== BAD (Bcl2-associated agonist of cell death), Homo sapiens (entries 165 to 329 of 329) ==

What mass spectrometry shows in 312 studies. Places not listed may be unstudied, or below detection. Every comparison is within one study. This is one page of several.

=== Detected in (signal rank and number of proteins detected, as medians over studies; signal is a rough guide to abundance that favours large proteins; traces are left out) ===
  TT cells	no. 4800 of 8100 (1 study)
  MCF7 and T47D cells	no. 4700 of 7400 (1 study)
  iPSC-derived neurons	no. 4700 of 7400 (2 studies, 3600 to 5800)
  HT-29 cells	no. 5200 of 9100 (3 studies, 3900 to 5900)
  organotypic epidermis	no. 4500 of 6700 (1 study)
  Caco-2 cells	no. 4700 of 7400 (1 study)
  renal proximal tubular epithelial cells	no. 4800 of 7500 (1 study)
  prostate cancer organoids	no. 4600 of 7100 (1 study)
  A549 cells (Homo sapiens with Influenza A virus)	no. 5200 of 8800 (2 studies, 4500 to 5900)
  Caco-2 cells (Homo sapiens with Severe acute respiratory syndrome coronavirus 2)	no. 4700 of 7400 (1 study)
  foreskin fibroblasts	no. 5200 of 9000 (1 study)
  renal proximal tubular epithelial cells (Homo sapiens with BK polyomavirus)	no. 4800 of 7500 (1 study)
  mesenchymal stem cells	no. 4600 of 6800 (1 study)
  AsPC-1 cells	no. 4500 of 6700 (1 study)
  synovial membrane	no. 4600 of 7000 (1 study)
  LS180 cells	no. 5800 of 11000 (1 study)
  kidney tubulointerstitium	no. 4600 of 6800 (1 study)
  THP-1 cells	no. 4700 of 7100 (1 study)
  pericytes	no. 4500 of 6500 (1 study)
  HEK293 Flp-In cells	no. 5200 of 8400 (1 study)
  HepG2 cells	no. 5200 of 8400 (4 studies, 3300 to 5400)
  induced neurons	no. 4900 of 7600 (3 studies, 3400 to 5400)
  skin organoid epidermis	no. 4800 of 7100 (1 study)
  T-ALL cells	no. 4900 of 7500 (1 study)
  Calu-3 cells (Homo sapiens with Severe acute respiratory syndrome coronavirus 2)	no. 4900 of 7500 (2 studies, 4700 to 5200)
  iPSC-derived neuronal cells	no. 5000 of 7600 (1 study)
  Calu-3 cells	no. 4900 of 7400 (2 studies, 4600 to 5300)
  A-498 cells	no. 4900 of 7400 (1 study)
  SU.86.86 cells	no. 5100 of 7900 (1 study)
  HEK293 cells	no. 4900 of 7300 (9 studies, middle half 4500 to 5000)
  kidney tubular epithelial cells	no. 5500 of 9200 (1 study)
  MIA PaCa-2 cells	no. 5300 of 8600 (1 study)
  urothelial cells	no. 5000 of 7500 (1 study)
  1321N1 cells	no. 6000 of 11000 (1 study)
  gastric cancer cell lines	no. 5100 of 7500 (1 study)
  lentoid bodies	no. 5500 of 8700 (1 study)
  LP-1 cells	no. 5300 of 8100 (1 study)
  COR-L24 cells	no. 5400 of 8500 (1 study)
  Huh7 cells	no. 5300 of 8200 (5 studies, 3200 to 6800)
  RC-K8 cells	no. 5200 of 7800 (1 study)
  PANC-1 cells	no. 5400 of 8200 (2 studies, 5000 to 5800)
  head and neck squamous cell carcinoma tumor	no. 5700 of 9200 (1 study)
  HFFF-TERT fibroblasts (Homo sapiens with Human betaherpesvirus 5)	no. 5300 of 7800 (1 study)
  urothelial cells (Homo sapiens with BK polyomavirus)	no. 5200 of 7500 (1 study)
  cholangiocytes	no. 5200 of 7500 (1 study)
  iPSC-derived macrophages	no. 5700 of 9100 (1 study)
  T-REx-293 cells	no. 5800 of 8900 (1 study)
  BT-20 cells	no. 5600 of 8100 (1 study)
  SW1463 cells	no. 5800 of 8600 (1 study)
  SH-SY5Y cells	no. 5800 of 8400 (5 studies, 3500 to 6100)
  embryoid bodies	no. 6200 of 9000 (1 study)
  SK-MEL-28 cells	no. 6900 of 11000 (1 study)

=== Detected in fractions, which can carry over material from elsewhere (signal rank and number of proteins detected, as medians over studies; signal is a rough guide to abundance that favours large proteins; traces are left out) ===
  A549 cells, late endosomes (Homo sapiens with Influenza A virus)	no. 740 of 7200 (1 study)
  P493-6 cells, membranes	no. 620 of 2700 (1 study)
  MDA-MB-231 cells, membranes	no. 880 of 4300 (1 study)
  A549 cells, early endosomes (Homo sapiens with Influenza A virus)	no. 1600 of 7400 (1 study)

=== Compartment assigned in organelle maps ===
  mitochondrion	NCI-H1975 cells, MRC-5 cells
  mitochondrial membrane	U251 cells
  plasma membrane (UniProt gives mitochondrion and cytoplasm)	SGBS adipocytes

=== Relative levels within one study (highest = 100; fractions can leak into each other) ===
  prostate cancer cell lines 100, ovary cancer cell lines 94, upper aerodigestive tract cancer cell lines 85, pancreas cancer cell lines 83, down to thyroid cancer cells 34
  HCC1419 cells 100, T47D cells 75, HCC1143 cells 58, MDA-MB-157 cells 55, down to BT-20 cells 38
  COG-LL-394h cells 100, TALL-104 cells 70, PEER cells 68, COG-LL-332h cells 68, down to NALM-6 cells 40
  CAL-33 cells 100, Jurkat cells 66, SK-N-AS cells 55, HEK293T cells 37
  PH5CH hepatocytes 100, SNU-387 cells 77, SNU-182 cells 66, HLF cells 66, down to Huh7 cells 21
  BLM cells 100, NCI-H2030 cells 82, SK-MEL-147 cells 73, NCI-H1975 cells 71, down to K562 cells 26
  PH5CH cells 100, SNU-387 cells 76, SNU-182 cells 67, HLF cells 66, down to Huh7 cells 21
  fractions of neural stem cells: whole 100, cytosol 96, nucleus 44

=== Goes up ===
  human 1BR3-hTERT immortalized fibroblasts; 6 Gy irradiation (48 h) vs untreated, in PBRM1 knockout cells: 1.5x (n=2)
  human A375 melanoma cells; gemcitabine (20 nM, 24 h) vs untreated: 1.5x (n=3)
  human A673 Ewing sarcoma cells with doxycycline-inducible EWSR1-FLI1 shRNA; doxycycline-induced EWSR1-FLI1 knockdown vs untreated: 3.5x (n=3)
  10-week cortical organoids differentiated from human induced pluripotent stem cells vs human induced pluripotent stem cells (UCLiOO017-A-1 line); cortical organoids (IDMA medium) vs undifferentiated iPSCs: 2.7x (n=3)
  10-week cortical organoids differentiated from human induced pluripotent stem cells vs human induced pluripotent stem cells (UCLiOO017-A-1 line); cortical organoids (BrainPhys medium) vs undifferentiated iPSCs: 3x (n=3)
  embryoid bodies differentiated from human H9 embryonic stem cells vs human H9 embryonic stem cells; embryoid body differentiation vs undifferentiated stem cells: 1.3x (n=3)
  FACS-sorted erythroid cells from in vitro differentiation of human CD34+ hematopoietic stem and progenitor cells; orthochromatic stage vs polychromatophilic stage: 1.9x (n=4)
  human GSC456 glioblastoma stem cells; YRDC knockdown vs control knockdown, both in high threonine medium: 1.6x (n=4)
  human HEK293 cells; COX6B1 knockout vs wild type: 1.6x (n=3)
  human HEK293T cells; chronic heat stress 39 °C for 4 days vs 37 °C, Hsp90α knockout: 1.8x (n=3)
  human HEK293T cells; DMAC1 knockout vs wild type: 1.7x (n=3)
  hepatic progenitor cells (day 9 of differentiation) derived from human embryonic stem cells; HNF4A DNA-binding domain deletion vs wild type, at day 9: 1.7x (n=4)
  hepatic progenitor cells (day 9 of differentiation) derived from human embryonic stem cells; HNF4A SUMO consensus motif mutant (K365R, D367A) vs wild type, at day 9: 1.6x (n=4)
  human HMC3 microglial cells; Torin2 (24 h) vs DMSO: 1.6x (n=3)
  proliferative early-passage human IMR90 lung fibroblasts; Inflachromene (5 days) vs untreated: 2x (n=3)
  induced hepatocytes differentiated from human iPSCs in culture vs human induced pluripotent stem cells; induced hepatocytes vs iPSCs, both control: 2.7x (n=5)
  human hiPSC-derived Ngn2-induced neurons vs human hiPSCs; Ngn2-induced neurons (18 days) vs hiPSCs: 13x (n=2)
  H9 human embryonic stem cells differentiating into induced neurons by NGN2 induction; day 6 vs day 0 of neuronal differentiation: 1.4x (n=2)
  H9 human embryonic stem cells differentiating into induced neurons by NGN2 induction; day 8 vs day 0 of neuronal differentiation: 1.4x (n=2)
  H9 human embryonic stem cells differentiating into induced neurons by NGN2 induction; day 10 vs day 0 of neuronal differentiation: 1.5x (n=2)
  H9 human embryonic stem cells differentiating into induced neurons by NGN2 induction; day 12 vs day 0 of neuronal differentiation: 1.6x (n=2)
  human iPSC-derived cells carrying doxycycline-inducible NGN2, cultured feeder-free; day 7 of neuronal induction vs undifferentiated iPSCs: 2x (n=3)
  human iPSC-derived cells carrying doxycycline-inducible NGN2, cultured feeder-free; day 14 of neuronal induction vs undifferentiated iPSCs: 2.1x (n=3)
  human induced pluripotent stem cells differentiated into keratinocytes in culture; day 17 of differentiation vs day 0: 2.5x (n=5)
  human Ff-I01 iPSCs differentiated into hepatocyte-like cells in 2D culture; day 4 of differentiation vs day 0 iPSCs: 2.2x (n=2)
  human Ff-I01 iPSCs differentiated into hepatocyte-like cells in 2D culture; day 7 of differentiation vs day 0 iPSCs: 4.4x (n=3)
  human Ff-I01 iPSCs differentiated into hepatocyte-like cells in 2D culture; day 9 of differentiation vs day 0 iPSCs: 4.5x (n=3)
  human Ff-I01 iPSCs differentiated into hepatocyte-like cells in 2D culture; day 11 of differentiation vs day 0 iPSCs: 4x (n=3); this study has 3 more such comparisons
  human LNCaP cells grown in charcoal-stripped serum medium; 10 nM R1881 vs ethanol vehicle: 1.5x (n=3)
  human MCF7 breast cancer cells; tamoxifen-resistant (TAMR) vs parental, both serum-starved and unstimulated: 1.8x (n=3)
  human MCF7 breast cancer cells; long-term estrogen-deprived (LTED) cells in their own estrogen-free medium vs parental cells in normal medium: 1.7x (n=3)
  human MDA-MB-231 breast cancer cells; palbociclib (7 days) vs DMSO, in serum-containing medium: 1.5x (n=2)
  human MDA-MB-231 breast cancer cells; palbociclib (7 days) vs DMSO, serum-free medium for the last 24 h: 1.5x (n=3)
  human PANC-1 pancreatic carcinoma cells; vvDD-IL2 vaccinia virus infection vs mock: 1.4x (n=4)
  human PC3 prostate cancer cells vs human RWPE-1 benign prostate epithelial cells; PC3 prostate cancer cells vs benign RWPE-1 cells, both in MEM: 1.8x (n=3)
  human SH-SY5Y neuroblastoma cells; differentiated vs undifferentiated, wild type: 2.4x (n=3)
  human U251 glioblastoma cells under continuous temozolomide treatment; temozolomide for 6 days vs untreated: 2x (n=5)
  human U251 glioblastoma cells under continuous temozolomide treatment; temozolomide for 10 days vs untreated: 1.5x (n=5)

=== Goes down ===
  primary B cells isolated from human peripheral blood and cultured; EBV infection (2 days) vs uninfected: 1.6x (n=3)
  patient-derived GNS166 glioma stem cells cultured as adherent neural stem cell cultures; 5 µM FRB44 vs untreated: 1.5x (n=4)
  human HEK293T cells; MG132 vs DMSO in complete medium: 1.5x (n=4)
  human induced pluripotent stem cells 201B7 vs human dermal fibroblasts HDF1388 in culture; iPSC 201B7 vs parental dermal fibroblasts: 5.9x (n=3)
  human iPSC-derived macrophages (KOLF2 line) differentiated in culture; LPS (24 h) vs unstimulated: 1.9x (n=3)
  human K562 chronic myeloid leukemia cells and their imatinib-resistant derivative ImR; imatinib-resistant ImR vs parental K562, both drug-free: 1.6x (n=4)
  IL-2 expanded human MAIT cells isolated from blood and cultured; stimulation (anti-CD3/CD28, IL-12, IL-18, 18 h) vs IL-2 only: 1.6x (n=4)
  human MCF7 breast cancer cells; STARD7 shRNA knockdown vs control shRNA: 1.8x (n=3)
  human SK-MEL-2 melanoma cells; CDS2 knockout vs control sgRNA: 1.7x (n=4)
  human WERI-RB1 retinoblastoma cells; etoposide-resistant WERI-ETOR vs parental WERI-RB1: 1.8x (n=5)

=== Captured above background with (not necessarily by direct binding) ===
  anti-FLAG pull-downs from human HCT116 colon cancer cells; FLAG-BAD pull-down vs empty vector pull-down: 14x (n=6)
  anti-FLAG pull-downs from human HKE3 colon cancer cells; FLAG-BAD pull-down vs empty vector pull-down: 59x (n=6)
  GFP-Trap pull-downs from lentivirally transduced human HUVECs; mEGFP-SEC22B pull-down vs mEGFP alone pull-down: quantified only in SEC22B-GFP (n=3)

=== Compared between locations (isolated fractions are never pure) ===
  Homo sapiens A549 cells; late vs early endosomes, infected without amphotericin B: 2.7x higher (n=3)
  Homo sapiens CD4+ T cells; membrane/organelle fraction vs cytosol, resting cells: 4.2x higher (n=3)
  cortical brain tissue of healthy adult humans; isolated cerebral vessels vs bulk cortical tissue: 3.1x lower (n=4)
  Homo sapiens; HepG2 cells vs PH5CH hepatocytes: 4.8x lower (n=3)
  human neural stem cells; nucleus vs whole cell input: 2.1x lower (n=4)
  human neural stem cells; nucleus vs cytosol: 2x lower (n=4)

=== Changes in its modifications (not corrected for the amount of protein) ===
  S118 phosphorylation (Q92934): human 5637 bladder cancer cells; hypoxia and glucose deprivation vs normoxia and glucose-replete: 2.3x higher (n=3)
  S118 phosphorylation (Q92934): human BL-2 Burkitt lymphoma cells; 30 min anti-IgM stimulation vs unstimulated, both with DMSO solvent: 1.4x higher (n=2)
  S118 phosphorylation (Q92934): human HaCaT cells; 10% serum (10 min) vs untreated: 3x higher (n=4)
  S118 phosphorylation (Q92934): human hepatocellular carcinoma cells, phosphopeptide-enriched; glucagon vs vehicle: 4.8x higher (n=4)
  S118 phosphorylation (Q92934): human MCF7 breast cancer cells; long-term estrogen-deprived (LTED) vs parental, both serum-starved and unstimulated: 4.5x higher (n=3)
  S118 phosphorylation (Q92934): human MCF7 breast cancer cells; tamoxifen-resistant (TAMR) vs parental, both serum-starved and unstimulated: 12x higher (n=3)
  S118 phosphorylation (Q92934): human OVCAR5 ovarian cancer cells; cisplatin for 24 h vs untreated, V5-CT45 cells: 2.2x lower (n=4)
  S118 phosphorylation (Q92934): human pancreatic islets from an organ donor; GLP-1 (100 nM) vs buffer with 10 mM glucose: 2.8x lower (n=4)
  S118 phosphorylation (Q92934): human retinal pigment epithelial cells; USP7 inhibitor (2 h) vs untreated: 1.8x higher (n=3)
  S118 phosphorylation (Q92934): human retinal pigment epithelial cells; USP7 inhibitor (4 h) vs untreated: 1.6x higher (n=2)
  S118 phosphorylation (Q92934): human RPE1 epithelial cells; DYRK1B-SFB overexpression (doxycycline, 36 h) vs DYRK1B control line: 1.4x higher (n=2)
  S118 phosphorylation (Q92934): human SW-480 colorectal adenocarcinoma cells; LB-100 (4 µM, 12 h) vs untreated: 1.7x higher (n=4)
  S118 phosphorylation (Q92934): human T24 bladder cancer cells; hypoxia and glucose deprivation vs normoxia and glucose-replete: 11x higher (n=3)
  S124 phosphorylation (Q92934): human retinal pigment epithelial cells; USP7 inhibitor (2 h) vs untreated: 1.9x higher (n=3)
  S124 phosphorylation (Q92934): human retinal pigment epithelial cells; USP7 inhibitor (4 h) vs untreated: 1.7x higher (n=2)
  S134 phosphorylation (Q92934): human D425 medulloblastoma cells; Prostetin (250 nM, 1 h) vs DMSO, both stimulated with bFGF: 1.5x lower (n=3)
  S134 phosphorylation (Q92934): human HaCaT cells; 10% serum (10 min) vs untreated: 1.8x higher (n=4)
  S134 phosphorylation (Q92934): human MIA PaCa-2 pancreatic cancer cells; MRTX1257 (24 h) vs DMSO: 1.3x higher (n=4)
  S134 phosphorylation (Q92934): human RPE1 epithelial cells; DYRK1B-SFB overexpression (doxycycline, 36 h) vs DYRK1B control line: 1.6x higher (n=2)
  S134 phosphorylation (Q92934): human skin-derived mast cells cultured from skin; SCF (8 min) vs untreated: 2.4x higher (n=3)
  S134 phosphorylation (Q92934): human skin-derived mast cells cultured from skin; SCF (30 min) vs untreated: 4.2x higher (n=3)
  S134 phosphorylation (Q92934): human skin-derived mast cells cultured from foreskin tissue; SCF (8 min) vs untreated: 2.4x higher (n=3)
  S134 phosphorylation (Q92934): human skin-derived mast cells cultured from foreskin tissue; SCF (30 min) vs untreated: 4.2x higher (n=3)
  S25 phosphorylation (Q92934): human U251 glioblastoma cells; 10 µM ALGERNON (72 h) vs untreated: 1.5x higher (n=4)
  S32 phosphorylation (Q92934): human BL-2 Burkitt lymphoma cells; 30 min anti-IgM stimulation vs unstimulated, both with DMSO solvent: 1.3x higher (n=2)
  S32 phosphorylation (Q92934): human PANC-1 pancreatic carcinoma cells; vvDD-IL2 vaccinia virus infection vs mock: 1.6x higher (n=4)
  S74 phosphorylation (Q92934): washed blood platelets from healthy adult volunteers; CRP-XL (10 µg/ml, 5 min) vs resting: 1.5x higher (n=5)
  S75 phosphorylation (Q92934): human MDA-MB-231 breast cancer cells; 500 nM HSND80 (4 h) vs DMSO: 1.9x lower (n=4)
  S75 phosphorylation (Q92934): human RPE1 epithelial cells; DYRK1B-SFB overexpression (doxycycline, 36 h) vs DYRK1B control line: 1.7x higher (n=2)
  S75 phosphorylation (Q92934): human pluripotent stem cells differentiating into cerebral organoids; 8 days vs 0 min of differentiation: 1.5x higher (n=4)
  S91 phosphorylation (Q92934): human U251 glioblastoma cells; 10 µM ALGERNON (72 h) vs untreated: 1.7x higher (n=4)
  S99 phosphorylation (Q92934): human hepatocellular carcinoma cells, phosphopeptide-enriched; glucagon vs vehicle: 3.2x higher (n=4)
  S99 phosphorylation (Q92934): human Jurkat T cells; activation for 18 h vs unstimulated: 2.1x lower (n=3)
  S99 phosphorylation (Q92934): human MCF7 breast cancer cells; long-term estrogen-deprived (LTED) vs parental, both serum-starved and unstimulated: 16x higher (n=3)
  S99 phosphorylation (Q92934): human MCF7 breast cancer cells; tamoxifen-resistant (TAMR) vs parental, both serum-starved and unstimulated: 43x higher (n=3)
  S99 phosphorylation (Q92934): differentiated human SGBS adipocytes at day 12 vs human SGBS preadipocytes; differentiated adipocytes (solvent) vs preadipocytes: 2.7x lower (n=4)
  S99 phosphorylation (Q92934): human skin-derived mast cells cultured from skin; SCF (8 min) vs untreated: quantified only in SCF 8 min (n=3)
  S99 phosphorylation (Q92934): human skin-derived mast cells cultured from skin; SCF (30 min) vs untreated: quantified only in SCF 30 min (n=3)
  S99 phosphorylation (Q92934): human skin-derived mast cells cultured from foreskin tissue; SCF (8 min) vs untreated: quantified only in SCF 8 min (n=3)
  S99 phosphorylation (Q92934): human skin-derived mast cells cultured from foreskin tissue; SCF (30 min) vs untreated: quantified only in SCF 30 min (n=3)
  Y76 phosphorylation (Q92934): human DLD-1 cells; 10% serum (10 min) vs untreated: 7.9x higher (n=4)